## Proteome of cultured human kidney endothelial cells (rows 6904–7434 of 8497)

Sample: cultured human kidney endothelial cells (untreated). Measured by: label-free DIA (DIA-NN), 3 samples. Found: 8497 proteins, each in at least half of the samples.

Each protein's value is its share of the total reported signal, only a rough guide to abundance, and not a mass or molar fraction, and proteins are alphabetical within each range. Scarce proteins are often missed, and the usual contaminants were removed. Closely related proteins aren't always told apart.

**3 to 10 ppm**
gene	name
ABCA6	ATP-binding cassette sub-family A member 6
ABHD6	Monoacylglycerol lipase ABHD6
ABI3BP	Target of Nesh-SH3
ACOT11	Acyl-coenzyme A thioesterase 11
ACSS1	Acetyl-coenzyme A synthetase 2-like, mitochondrial
ACTMAP	Actin maturation protease
ACTN2	Alpha-actinin-2
ACYP2	Acylphosphatase-2
AKAP11	A-kinase anchor protein 11
AKTIP	AKT-interacting protein
ALG14	UDP-N-acetylglucosamine transferase subunit ALG14
ALKBH7	Alpha-ketoglutarate-dependent dioxygenase alkB homolog 7, mitochondrial
AMMECR1L	AMMECR1-like protein
ANAPC10	Anaphase-promoting complex subunit 10
ANGPT1	Angiopoietin-1
AP3S2	AP-3 complex subunit sigma-2
AP4B1	AP-4 complex subunit beta-1
AP4E1	AP-4 complex subunit epsilon-1
APOBEC3F	DNA dC->dU-editing enzyme APOBEC-3F
ARHGAP4	Rho GTPase-activating protein 4
ARL5B	ADP-ribosylation factor-like protein 5B
ARL6	ADP-ribosylation factor-like protein 6
ARMC5	Armadillo repeat-containing protein 5
ARSD	Arylsulfatase D
ASB3	Ankyrin repeat and SOCS box protein 3
ASF1B	Histone chaperone ASF1B
ASXL2	Putative Polycomb group protein ASXL2
ATF2	Cyclic AMP-dependent transcription factor ATF-2
ATP7A	Copper-transporting ATPase 1
ATP9B	Probable phospholipid-transporting ATPase IIB
ATXN1L	Ataxin-1-like
AURKA	Aurora kinase A
AURKB	Aurora kinase B
B3GALNT1	UDP-GalNAc:beta-1,3-N-acetylgalactosaminyltransferase 1
BAP1	Ubiquitin carboxyl-terminal hydrolase BAP1
BBS9	Protein PTHB1
BCL2L2	Bcl-2-like protein 2
BDH1	D-beta-hydroxybutyrate dehydrogenase, mitochondrial
BEND3	BEN domain-containing protein 3
BLOC1S6	Biogenesis of lysosome-related organelles complex 1 subunit 6
BMP2	Bone morphogenetic protein 2
BNIP3	BCL2/adenovirus E1B 19 kDa protein-interacting protein 3
BRD7	Bromodomain-containing protein 7
BRD9	Bromodomain-containing protein 9
BTBD9	BTB/POZ domain-containing protein 9
BUB1B	Mitotic checkpoint serine/threonine-protein kinase BUB1 beta
C18orf32	UPF0729 protein C18orf32
C1QTNF3	Complement C1q tumor necrosis factor-related protein 3
C2CD2L	Phospholipid transfer protein C2CD2L
CARMIL1	F-actin-uncapping protein LRRC16A
CASTOR1	Cytosolic arginine sensor for mTORC1 subunit 1
CASTOR2	Cytosolic arginine sensor for mTORC1 subunit 2
CBFA2T2	Protein CBFA2T2
CCDC106	Coiled-coil domain-containing protein 106
CCDC174	Coiled-coil domain-containing protein 174
CCDC80	Coiled-coil domain-containing protein 80
CCL14	C-C motif chemokine 14
CD200	OX-2 membrane glycoprotein
CDC20	Cell division cycle protein 20 homolog
CDK10	Cyclin-dependent kinase 10
CDK2AP1	Cyclin-dependent kinase 2-associated protein 1
CENPA	Histone H3-like centromeric protein A
CFLAR	CASP8 and FADD-like apoptosis regulator
CHFR	E3 ubiquitin-protein ligase CHFR
CHST15	Carbohydrate sulfotransferase 15
CHST7	Carbohydrate sulfotransferase 7
CHSY1	Chondroitin sulfate synthase 1
CIB1	Calcium and integrin-binding protein 1
CIT	Citron Rho-interacting kinase
CLEC11A	C-type lectin domain family 11 member A
CLK2	Dual specificity protein kinase CLK2
CLSTN1	Calsyntenin-1
CLSTN3	Calsyntenin-3
CMC4	Cx9C motif-containing protein 4
COQ5	2-methoxy-6-polyprenyl-1,4-benzoquinol methylase, mitochondrial
CPNE5	Copine-5
CSF1	Macrophage colony-stimulating factor 1
CSGALNACT1	Chondroitin sulfate N-acetylgalactosaminyltransferase 1
CTH	Cystathionine gamma-lyase
DCP2	m7GpppN-mRNA hydrolase
DGUOK	Deoxyguanosine kinase, mitochondrial
DNAJC14	DnaJ homolog subfamily C member 14
DOK3	Docking protein 3
DUSP6	Dual specificity protein phosphatase 6
DXO	Decapping and exoribonuclease protein
ECM1	Extracellular matrix protein 1
EEIG1	Early estrogen-induced gene 1 protein
ENTPD5	Nucleoside diphosphate phosphatase ENTPD5
ENTR1	Endosome-associated-trafficking regulator 1
EPB41L4A	Band 4.1-like protein 4A
ERICH1	Glutamate-rich protein 1
ESS2	Splicing factor ESS-2 homolog
EVI5L	EVI5-like protein
EXD3	Exonuclease mut-7 homolog
EXT1	Exostosin-1
EZH2	Histone-lysine N-methyltransferase EZH2
FAM111A	Serine protease FAM111A
FAM174A	Membrane protein FAM174A
FAM222B	Protein FAM222B
FAM3A	Protein FAM3A
FARP2	FERM, ARHGEF and pleckstrin domain-containing protein 2
FASTKD1	FAST kinase domain-containing protein 1, mitochondrial
FBXL6	F-box/LRR-repeat protein 6
FBXW11	F-box/WD repeat-containing protein 11
FGFR1	Fibroblast growth factor receptor 1
FHIT	Bis(5'-adenosyl)-triphosphatase
FOXC2	Forkhead box protein C2
FOXJ3	Forkhead box protein J3
FRA10AC1	Protein FRA10AC1
GAB1	GRB2-associated-binding protein 1
GABBR2	Gamma-aminobutyric acid type B receptor subunit 2
GGACT	Gamma-glutamylaminecyclotransferase
GLB1L	Beta-galactosidase-1-like protein
GNA14	Guanine nucleotide-binding protein subunit alpha-14
GNPTG	N-acetylglucosamine-1-phosphotransferase subunit gamma
GPATCH11	G patch domain-containing protein 11
GPN3	GPN-loop GTPase 3
GPR180	Integral membrane protein GPR180
GPX3	Glutathione peroxidase 3
GSTM4	Glutathione S-transferase Mu 4
GTF2H2C	General transcription factor IIH subunit 2-like protein
GTPBP3	5-taurinomethyluridine-[tRNA] synthase subunit GTPB3, mitochondrial
HAUS2	HAUS augmin-like complex subunit 2
HAUS3	HAUS augmin-like complex subunit 3
HAUS7	HAUS augmin-like complex subunit 7
HAUS8	HAUS augmin-like complex subunit 8
HERC3	Probable E3 ubiquitin-protein ligase HERC3
HMBOX1	Homeobox-containing protein 1
HPS3	BLOC-2 complex member HPS3
HPS5	BLOC-2 complex member HPS5
HSD17B14	L-fucose dehydrogenase
HUS1	Checkpoint protein HUS1
ICA1	Islet cell autoantigen 1
ICOSLG	ICOS ligand
ID3	DNA-binding protein inhibitor ID-3
IFT172	Intraflagellar transport protein 172 homolog
ILRUN	Protein ILRUN
INCENP	Inner centromere protein
INO80	Chromatin-remodeling ATPase INO80
INPP5A	Inositol polyphosphate-5-phosphatase A
IQSEC2/IQSEC1	IQ motif and SEC7 domain-containing protein 2
IRF6	Interferon regulatory factor 6
IRF9	Interferon regulatory factor 9
ITGA1	Integrin alpha-1
JMJD1C	Probable JmjC domain-containing histone demethylation protein 2C
JMJD4	2-oxoglutarate and iron-dependent oxygenase JMJD4
JMJD7	Bifunctional peptidase and (3S)-lysyl hydroxylase JMJD7
JOSD2	Josephin-2
JUNB	Transcription factor JunB
KANSL3	KAT8 regulatory NSL complex subunit 3
KBTBD11	Kelch repeat and BTB domain-containing protein 11
KBTBD7	Kelch repeat and BTB domain-containing protein 7
KCTD1	BTB/POZ domain-containing protein KCTD1
KDM3A	Lysine-specific demethylase 3A
KDM6A	Lysine-specific demethylase 6A
KIF16B	Kinesin-like protein KIF16B
KIFC1	Kinesin-like protein KIFC1
KLHDC3	Kelch domain-containing protein 3
KLHL20	Kelch-like protein 20
KLHL7	Kelch-like protein 7
KRTDAP	Keratinocyte differentiation-associated protein
LARP1B	La-related protein 1B
LATS1	Serine/threonine-protein kinase LATS1
LENG1	Leukocyte receptor cluster member 1
LGALSL	Galectin-related protein
LIN54	Protein lin-54 homolog
LIN9	Protein lin-9 homolog
LPIN2	Phosphatidate phosphatase LPIN2
LY75	Lymphocyte antigen 75
LYRM1	LYR motif-containing protein 1
LZTS2	Leucine zipper putative tumor suppressor 2
MAF1	Repressor of RNA polymerase III transcription MAF1 homolog
MAP2K5	Dual specificity mitogen-activated protein kinase kinase 5
MAP4K3	Mitogen-activated protein kinase kinase kinase kinase 3
MED28	Mediator of RNA polymerase II transcription subunit 28
METTL17	Ribosome assembly protein METTL17, mitochondrial
MICB	MHC class I polypeptide-related sequence B
MTSS2	Protein MTSS 2
MVB12B	Multivesicular body subunit 12B
MYO9A	Unconventional myosin-IXa
MZT2A	Mitotic-spindle organizing protein 2A
NAB2	NGFI-A-binding protein 2
NACC2	Nucleus accumbens-associated protein 2
NATD1	Protein NATD1
NCAPD3	Condensin-2 complex subunit D3
NEDD9	Enhancer of filamentation 1
NEIL1	Endonuclease 8-like 1
NFATC3	Nuclear factor of activated T-cells, cytoplasmic 3
NFATC4	Nuclear factor of activated T-cells, cytoplasmic 4
NIPA1	Magnesium transporter NIPA1
NOL12	Nucleolar protein 12
NOX4	NADPH oxidase 4
NPDC1	Neural proliferation differentiation and control protein 1
NR2C2AP	Nuclear receptor 2C2-associated protein
NSD3	Histone-lysine N-methyltransferase NSD3
NSL1	Kinetochore-associated protein NSL1 homolog
NSRP1	Nuclear speckle splicing regulatory protein 1
NSUN6	tRNA (cytosine(72)-C(5))-methyltransferase NSUN6
NUDT22	Uridine diphosphate glucose pyrophosphatase NUDT22
OAS1	2'-5'-oligoadenylate synthase 1
OBI1	ORC ubiquitin ligase 1
OCLN	Occludin
ORAI1	Calcium release-activated calcium channel protein 1
ORMDL1	ORM1-like protein 1
OSBP2	Oxysterol-binding protein 2
OSBPL6	Oxysterol-binding protein-related protein 6
OSGEPL1	tRNA N6-adenosine threonylcarbamoyltransferase, mitochondrial
PAPOLG	Poly(A) polymerase gamma
PDE5A	cGMP-specific 3',5'-cyclic phosphodiesterase
PDGFD	Platelet-derived growth factor D
PEG10	Retrotransposon-derived protein PEG10
PHC3	Polyhomeotic-like protein 3
PHF20L1	PHD finger protein 20-like protein 1
PHF21A	PHD finger protein 21A
PIGN	GPI ethanolamine phosphate transferase 1
PIK3CD	Phosphatidylinositol 4,5-bisphosphate 3-kinase catalytic subunit delta isoform
PJA1	E3 ubiquitin-protein ligase Praja-1
PKIA	cAMP-dependent protein kinase inhibitor alpha
PKNOX1	Homeobox protein PKNOX1
PLXNB1	Plexin-B1
PMS1	PMS1 protein homolog 1
PNPLA4	Patatin-like phospholipase domain-containing protein 4
POLR3H	DNA-directed RNA polymerase III subunit RPC8
POMT2	Protein O-mannosyl-transferase 2
PPP1R3D	Protein phosphatase 1 regulatory subunit 3D
PPP2R3A	Serine/threonine-protein phosphatase 2A regulatory subunit B'' subunit alpha
PRC1	Protein regulator of cytokinesis 1
PRDM10	PR domain zinc finger protein 10
PRKX	cAMP-dependent protein kinase catalytic subunit PRKX
PRMT2	Protein arginine N-methyltransferase 2
PROSER1	Proline and serine-rich protein 1
PRR14L	Protein PRR14L
PRTFDC1	Phosphoribosyltransferase domain-containing protein 1
PTAR1	Protein prenyltransferase alpha subunit repeat-containing protein 1
PTGR2	Prostaglandin reductase 2
PYGO2	Pygopus homolog 2
RAD9A	Cell cycle checkpoint control protein RAD9A
RASSF3	Ras association domain-containing protein 3
RAVER2	Ribonucleoprotein PTB-binding 2
REPIN1	DNA-binding protein REPIN1
RERE	Arginine-glutamic acid dipeptide repeats protein
RGPD1/RGPD2	RANBP2-like and GRIP domain-containing protein 1
RIC8B	Chaperone Ric-8B
RLIM	E3 ubiquitin-protein ligase RLIM
RNASEH1	Ribonuclease H1
RNASEL	2-5A-dependent ribonuclease
RNF34	E3 ubiquitin-protein ligase RNF34
RNF5	E3 ubiquitin-protein ligase RNF5
RNFT1	E3 ubiquitin-protein ligase RNFT1
RNPC3	RNA-binding region-containing protein 3
ROGDI	Protein rogdi homolog
RSBN1	Lysine-specific demethylase 9
RYBP	RING1 and YY1-binding protein
S1PR3	Sphingosine 1-phosphate receptor 3
SAC3D1	SAC3 domain-containing protein 1
SAT2	Thialysine N-epsilon-acetyltransferase
SCAP	Sterol regulatory element-binding protein cleavage-activating protein
SCYL3	Protein-associating with the carboxyl-terminal domain of ezrin
SEMA4B	Semaphorin-4B
SEMA4C	Semaphorin-4C
SENP2	Sentrin-specific protease 2
SEPSECS	O-phosphoseryl-tRNA(Sec) selenium transferase
SEPTIN5	Septin-5
SETD1B	Histone-lysine N-methyltransferase SETD1B
SGK3	Serine/threonine-protein kinase Sgk3
SGPP1	Sphingosine-1-phosphate phosphatase 1
SHROOM1	Protein Shroom1
SIMC1	SUMO-interacting motif-containing protein 1
SLC25A40	Mitochondrial glutathione transporter SLC25A40
SLC35A1	CMP-sialic acid transporter
SLC39A3	Zinc transporter ZIP3
SLC4A10	Sodium-driven chloride bicarbonate exchanger
SLC5A6	Sodium-dependent multivitamin transporter
SLU7	Pre-mRNA-splicing factor SLU7
SNED1	Sushi, nidogen and EGF-like domain-containing protein 1
SNX30	Sorting nexin-30
SORT1	Sortilin
SP110	Sp110 nuclear body protein
SP140L	Nuclear body protein SP140-like protein
SRD5A3	Polyprenal reductase
STYX	Serine/threonine/tyrosine-interacting protein
SUPT20H	Transcription factor SPT20 homolog
SURF2	Surfeit locus protein 2
SYNGR1	Synaptogyrin-1
SZT2	KICSTOR complex protein SZT2
TACC3	Transforming acidic coiled-coil-containing protein 3
TBC1D1	TBC1 domain family member 1
TCEAL9	Transcription elongation factor A protein-like 9
TEAD1	Transcriptional enhancer factor TEF-1
TEPSIN	AP-4 complex accessory subunit Tepsin
TGIF1	Homeobox protein TGIF1
TGS1	Trimethylguanosine synthase
THAP12	52 kDa repressor of the inhibitor of the protein kinase
TIMM17A	Mitochondrial import inner membrane translocase subunit Tim17-A
TIMMDC1	Complex I assembly factor TIMMDC1, mitochondrial
TLK2	Serine/threonine-protein kinase tousled-like 2
TLR3	Toll-like receptor 3
TMCO4	Transmembrane and coiled-coil domain-containing protein 4
TMEM115	Transmembrane protein 115
TMEM127	Transmembrane protein 127
TMEM14C	Transmembrane protein 14C
TMEM168	Transmembrane protein 168
TMTC4	Protein O-mannosyl-transferase TMTC4
TNRC6C	Trinucleotide repeat-containing gene 6C protein
TPGS1	Tubulin polyglutamylase complex subunit 1
TRAPPC14	Trafficking protein particle complex subunit 14
TRAPPC6A	Trafficking protein particle complex subunit 6A
TRIM59	Tripartite motif-containing protein 59
TRMT11	tRNA (guanine(10)-N(2))-methyltransferase TRMT11
TSEN2	tRNA-splicing endonuclease subunit Sen2
TSPAN5	Tetraspanin-5
TTK	Dual specificity protein kinase TTK
TTPAL	Alpha-tocopherol transfer protein-like
TULP3	Tubby-related protein 3
TUT1	Speckle targeted PIP5K1A-regulated poly(A) polymerase
TXNL4B	Thioredoxin-like protein 4B
UCK1	Uridine-cytidine kinase 1
UGCG	Ceramide glucosyltransferase
ULK1	Serine/threonine-protein kinase ULK1
UNK	RING finger protein unkempt homolog
UPRT	Uracil phosphoribosyltransferase homolog
USF2	Upstream stimulatory factor 2
USHBP1	Harmonin-binding protein USHBP1
USP33	Ubiquitin carboxyl-terminal hydrolase 33
USP36	Ubiquitin carboxyl-terminal hydrolase 36
UTP23	rRNA-processing protein UTP23 homolog
VGLL4	Transcription cofactor vestigial-like protein 4
VPS13D	Intermembrane lipid transfer protein VPS13D
VPS54	Vacuolar protein sorting-associated protein 54
VPS72	Vacuolar protein sorting-associated protein 72 homolog
WDR20	WD repeat-containing protein 20
WDR83	WD repeat domain-containing protein 83
WDR89	WD repeat-containing protein 89
XPR1	Solute carrier family 53 member 1
YAF2	YY1-associated factor 2
YPEL5	Protein yippee-like 5
ZDHHC12	Palmitoyltransferase ZDHHC12
ZER1	Protein zer-1 homolog
ZFPM1	Zinc finger protein ZFPM1
ZNF24	Zinc finger protein 24
ZNF280C	Zinc finger protein 280C
ZNF384	Zinc finger protein 384
ZNF451	E3 SUMO-protein ligase ZNF451
ZNF592	Zinc finger protein 592
ZNF787	Zinc finger protein 787
ZNRF1	E3 ubiquitin-protein ligase ZNRF1
ZNRF2	E3 ubiquitin-protein ligase ZNRF2

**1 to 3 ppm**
gene_name	protein_name
ABCA8	ABC-type organic anion transporter ABCA8
ABCC10	ATP-binding cassette sub-family C member 10
ACAD10	Acyl-CoA dehydrogenase family member 10
ADAM19	Disintegrin and metalloproteinase domain-containing protein 19
ADAT2	tRNA-specific adenosine deaminase 2
AFG1L	AFG1-like ATPase
APEX2	DNA-(apurinic or apyrimidinic site) endonuclease 2
APOBEC3B	DNA dC->dU-editing enzyme APOBEC-3B
ATG14	Beclin 1-associated autophagy-related key regulator
ATRIP	ATR-interacting protein
AUH	Methylglutaconyl-CoA hydratase, mitochondrial
BAIAP2L2	BAR/IMD domain-containing adapter protein 2-like 2
BRPF3	Bromodomain and PHD finger-containing protein 3
C1orf216	UPF0500 protein C1orf216
CABIN1	Calcineurin-binding protein cabin-1
CAMK4	Calcium/calmodulin-dependent protein kinase type IV
CBX6	Chromobox protein homolog 6
CCDC102A	Coiled-coil domain-containing protein 102A
CCNL2	Cyclin-L2
CDC45	Cell division control protein 45 homolog
CENATAC	Centrosomal AT-AC splicing factor
CEND1	Cell cycle exit and neuronal differentiation protein 1
CENPE	Centromere-associated protein E
CEP78	Centrosomal protein of 78 kDa
CFAP410	Cilia- and flagella-associated protein 410
CLASRP	CLK4-associating serine/arginine rich protein
CLEC1A	C-type lectin domain family 1 member A
COL11A1	Collagen alpha-1(XI) chain
COP1	E3 ubiquitin-protein ligase COP1
COQ3	Ubiquinone biosynthesis O-methyltransferase, mitochondrial
CPVL	Probable serine carboxypeptidase CPVL
CUEDC1	CUE domain-containing protein 1
CUL9	Cullin-9
CWC25	Pre-mRNA-splicing factor CWC25 homolog
CWF19L2	CWF19-like protein 2
DEPDC5	GATOR1 complex protein DEPDC5
DGAT1	Diacylglycerol O-acyltransferase 1
DHX34	Probable ATP-dependent RNA helicase DHX34
DNAAF2	Protein kintoun
DNAAF9	Dynein axonemal assembly factor 9
DNAJB5	DnaJ homolog subfamily B member 5
DROSHA	Ribonuclease 3
DSN1	Kinetochore-associated protein DSN1 homolog
FAAP100	Fanconi anemia core complex-associated protein 100
FAM83G	Protein FAM83G
FAM8A1	Protein FAM8A1
FNIP1	Folliculin-interacting protein 1
FUT1	Galactoside alpha-(1,2)-fucosyltransferase 1
GATA6	Transcription factor GATA-6
GLCCI1	Glucocorticoid-induced transcript 1 protein
GLDC	Glycine dehydrogenase (decarboxylating), mitochondrial
GPRASP2	G-protein coupled receptor-associated sorting protein 2
GULP1	PTB domain-containing engulfment adapter protein 1
HDDC2	5'-deoxynucleotidase HDDC2
HERPUD1	Homocysteine-responsive endoplasmic reticulum-resident ubiquitin-like domain member 1 protein
HHEX	Hematopoietically-expressed homeobox protein HHEX
HLCS	Biotin--protein ligase
IDNK	Probable gluconokinase
IFI27	Interferon alpha-inducible protein 27, mitochondrial
IFT20	Intraflagellar transport protein 20 homolog
IFT57	Intraflagellar transport protein 57 homolog
IGFBP5	Insulin-like growth factor-binding protein 5
IL13RA1	Interleukin-13 receptor subunit alpha-1
KAT2A	Histone acetyltransferase KAT2A
KDM1B	Lysine-specific histone demethylase 2
KDM8	Bifunctional peptidase and arginyl-hydroxylase JMJD5
KIF15	Kinesin-like protein KIF15
KIF22	Kinesin-like protein KIF22
KLF16	Krueppel-like factor 16
KLHL12	Kelch-like protein 12
KLHL6	Kelch-like protein 6
L3MBTL2	Lethal(3)malignant brain tumor-like protein 2
LHPP	Phospholysine phosphohistidine inorganic pyrophosphate phosphatase
LIAS	Lipoyl synthase, mitochondrial
LRP8	Low-density lipoprotein receptor-related protein 8
MAGED4	Melanoma-associated antigen D4
MAN1C1	Mannosyl-oligosaccharide 1,2-alpha-mannosidase IC
MARCHF6	E3 ubiquitin-protein ligase MARCHF6
MBIP	MAP3K12-binding inhibitory protein 1
MED7	Mediator of RNA polymerase II transcription subunit 7
METTL21A	Protein N-lysine methyltransferase METTL21A
MEX3A	RNA-binding protein MEX3A
MEX3C	RNA-binding E3 ubiquitin-protein ligase MEX3C
MGMT	Methylated-DNA--protein-cysteine methyltransferase
MIER2	Mesoderm induction early response protein 2
MIGA2	Mitoguardin 2
MIS12	Protein MIS12 homolog
MPV17L2	Mpv17-like protein 2
MSL3	MSL complex subunit 3
MTURN	Maturin
NCF1B	Putative neutrophil cytosol factor 1B
NDUFAF6	NADH dehydrogenase (ubiquinone) complex I, assembly factor 6
NEIL2	Endonuclease 8-like 2
NEK1	Serine/threonine-protein kinase Nek1
NEURL4	Neuralized-like protein 4
NFIA	Nuclear factor 1 A-type
NLGN2	Neuroligin-2
NOSTRIN	Nostrin
NR3C1	Glucocorticoid receptor
NRDE2	Nuclear exosome regulator NRDE2
NSMCE2	E3 SUMO-protein ligase NSE2
NUAK1	NUAK family SNF1-like kinase 1
NXT1	NTF2-related export protein 1
ODC1	Ornithine decarboxylase
ORC1	Origin recognition complex subunit 1
OXNAD1	Oxidoreductase NAD-binding domain-containing protein 1
PARP2	Poly [ADP-ribose] polymerase 2
PATZ1	POZ-, AT hook-, and zinc finger-containing protein 1
PAXIP1	PAX-interacting protein 1
PDCD1LG2	Programmed cell death 1 ligand 2
PDE4A/PDE4B/PDE4D	3',5'-cyclic-AMP phosphodiesterase 4A
PDSS1	All trans-polyprenyl-diphosphate synthase PDSS1
PEX10	Peroxisome biogenesis factor 10
PHETA1	Sesquipedalian-1
PHETA2	Sesquipedalian-2
PHF8	Histone lysine demethylase PHF8
PLPP1	Phospholipid phosphatase 1
PLXNA4	Plexin-A4
PRR11	Proline-rich protein 11
PSEN2	Presenilin-2
RBL2	Retinoblastoma-like protein 2
RECQL5	ATP-dependent DNA helicase Q5
RGL1	Ral guanine nucleotide dissociation stimulator-like 1
RGPD5	RANBP2-like and GRIP domain-containing protein 5/6
RNF146	E3 ubiquitin-protein ligase RNF146
RNF220	E3 ubiquitin-protein ligase RNF220
RNPEPL1	Aminopeptidase RNPEPL1
RPUSD3	Mitochondrial mRNA pseudouridine synthase RPUSD3
RUNDC1	RUN domain-containing protein 1
RUSC1	AP-4 complex accessory subunit RUSC1
SAP30L	Histone deacetylase complex subunit SAP30L
SARAF	Store-operated calcium entry-associated regulatory factor
SARM1	NAD(+) hydrolase SARM1
SAV1	Protein salvador homolog 1
SAYSD1	SAYSvFN domain-containing protein 1
SDCBP2	Syntenin-2
SELENOW	Selenoprotein W
SEMA3G	Semaphorin-3G
SFXN5	Sideroflexin-5
SLC12A6	Solute carrier family 12 member 6
SLC25A30	Kidney mitochondrial carrier protein 1
SLC25A35	Solute carrier family 25 member 35
SLC30A5	Proton-coupled zinc antiporter SLC30A5
SLC66A2	Solute carrier family 66 member 2
SMYD2	N-lysine methyltransferase SMYD2
SNX16	Sorting nexin-16
SPAG5	Sperm-associated antigen 5
SPATA18	Mitochondria-eating protein
SSBP4	Single-stranded DNA-binding protein 4
STK32C	Serine/threonine-protein kinase 32C
SULT1C4	Sulfotransferase 1C4
TASOR2	Protein TASOR 2
TBC1D30	TBC1 domain family member 30
TCEA2	Transcription elongation factor A protein 2
TCP11L2	T-complex protein 11-like protein 2
TEAD4	Transcriptional enhancer factor TEF-3
TENM2	Teneurin-2
TENT2	Poly(A) RNA polymerase GLD2
TMEM106A	Transmembrane protein 106A
TMEM94	Transmembrane protein 94
TNFAIP8	Tumor necrosis factor alpha-induced protein 8
TNFRSF10A	Tumor necrosis factor receptor superfamily member 10A
TPCN2	Two pore channel protein 2
TRAF3	TNF receptor-associated factor 3
TRNAU1AP	tRNA selenocysteine 1-associated protein 1
TTC39B	Tetratricopeptide repeat protein 39B
TTC39C	Tetratricopeptide repeat protein 39C
TTF1	Transcription termination factor 1
TYW1	S-adenosyl-L-methionine-dependent tRNA 4-demethylwyosine synthase TYW1
UBASH3A	Ubiquitin-associated and SH3 domain-containing protein A
UBL3	Ubiquitin-like protein 3
USP20	Ubiquitin carboxyl-terminal hydrolase 20
USP38	Ubiquitin carboxyl-terminal hydrolase 38
VAMP4	Vesicle-associated membrane protein 4
VPS13B	Intermembrane lipid transfer protein VPS13B
ZBTB33	Transcriptional regulator Kaiso
ZC3H10	Zinc finger CCCH domain-containing protein 10
ZCCHC4	rRNA N(6)-adenosine-methyltransferase ZCCHC4
ZNF281	Zinc finger protein 281
ZNF316	Zinc finger protein 316
ZNF362	Zinc finger protein 362
ZNF627	Zinc finger protein 627
ZNF768	Zinc finger protein 768
ZNF770	Zinc finger protein 770